# Polar metabolites in untreated Bacillus subtilis lacking manganese superoxide dismutase (sodA)

SodA is the manganese-containing superoxide dismutase of Bacillus subtilis, its main defence against superoxide during aerobic growth. A sodA deletion mutant in the CU1065 background was grown in LB at 37 °C without added manganese. Polar metabolites were extracted and analysed by negative-mode HILIC QTOF mass spectrometry.

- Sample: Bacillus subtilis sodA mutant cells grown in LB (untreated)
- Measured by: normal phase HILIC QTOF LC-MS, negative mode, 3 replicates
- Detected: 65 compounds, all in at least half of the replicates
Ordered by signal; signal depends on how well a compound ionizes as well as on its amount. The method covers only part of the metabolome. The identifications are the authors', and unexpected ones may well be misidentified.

- Glutamic acid
- UMP
- Succinic acid
- Citric acid
- Pyroglutamic acid
- ADP
- Lactic acid
- AMP
- UDP
- UDP-N-acetylglucosamine
- UDP-N-acetylmuramic acid
- Alanine
- Glycine
- Hexose phosphate
- AICAR
- Alanyl-alanine
- N-Acetyl-2,4-diaminobutanoic acid
- Hexose
- 4-Methyl-2-oxovaleric acid
- 3-Methyl-2-oxovaleric acid
- CMP
- Pantoic acid
- 2,3-Dihydroxy-2-methylpentanoic acid
- 2,3-Dihydroxy-3-methylvaleric acid
- CDP
- Aspartate 4-semialdehyde
- Glutamine
- GDP
- UDP-hexose
- Phosphoenolpyruvic acid
- Malic acid
- GMP
- Methylmalic acid
- Sedoheptulose 7-phosphate
- 3-Methyl-2-oxobutyric acid
- 2-Oxoglutaric acid
- Pyruvic acid
- 2-Deoxyribose
- 2'-Deoxyadenosine
- Propionyl adenylate
- 3-Deoxy-D-arabino-heptulosonate 7-phosphate
- Hexose bisphosphate
- Glyceric acid
- Succinic semialdehyde
- 6-Phosphoglucono-1,5-lactone
- Asparagine
- Arabinose
- Mannitol
- Methylcitric acid
- Galactitol
- Homocitric acid
- Glutamylcysteine
- Methylmaleic acid
- Xanthine
- Adenosine
- Deoxyguanosine
- Galactonic acid
- Phenylpyruvic acid
- cis-Aconitic acid
- Isopropylmalic acid
- 2-Acetolactic acid
- IMP
- Homocysteine
- 4-Hydroxyglutamic acid
- 4-Acetamidobutanal

The profile is dominated by glutamate, UMP, succinate and citrate, alongside adenine nucleotides and peptidoglycan precursors.